# Rattus norvegicus RNA-binding protein Musashi homolog 1 (Msi1)

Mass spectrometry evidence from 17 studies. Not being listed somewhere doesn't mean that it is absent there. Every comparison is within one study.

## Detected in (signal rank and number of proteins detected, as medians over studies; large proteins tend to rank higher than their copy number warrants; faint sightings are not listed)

• heart primordium	rank 1100 of 7200 (1 study)
• retina	rank 430 of 690 (1 study)
• neurointermediate lobe of pituitary	rank 1600 of 7400 (2 studies)
• INS-1 cells	rank 1400 of 5000 (1 study)
• primitive heart tube	rank 2100 of 7100 (1 study)
• INS-1E cells	rank 2600 of 10000 (1 study)
• lateral septum	rank 2100 of 3800 (1 study)
• INS-1 832/13 cells	rank 1900 of 3200 (1 study)
• testis	rank 2700 of 5600 (1 study)
• Sertoli cells	rank 2500 of 4400 (1 study)
• oligodendrocyte precursor cells	rank 2300 of 3400 (1 study)
• hippocampus	rank 4100 of 8500 (2 studies, 3200 to 5100)
• nucleus accumbens	rank 3500 of 5900 (2 studies, 2800 to 4100)
• spinal cord	rank 3900 of 6000 (2 studies, 3100 to 4700)

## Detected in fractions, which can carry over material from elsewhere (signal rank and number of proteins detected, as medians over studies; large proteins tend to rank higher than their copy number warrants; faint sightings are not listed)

• INS-1E cells, membranes	rank 1600 of 9300 (1 study)
• INS-1E cells, nucleus	rank 1700 of 9300 (1 study)

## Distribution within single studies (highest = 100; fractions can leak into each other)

• fractions of INS-1E cells: nucleus 100, membranes 89, whole 49, cytoplasm 27

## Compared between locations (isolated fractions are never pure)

• Rattus norvegicus INS-1E cells; cytoplasm vs total lysate: 2.3-fold lower (n=3)
• Rattus norvegicus INS-1E cells; nucleus vs total lysate: 2-fold higher (n=3)
• Rattus norvegicus; testis vs kidney: quantified only in testis (n=4)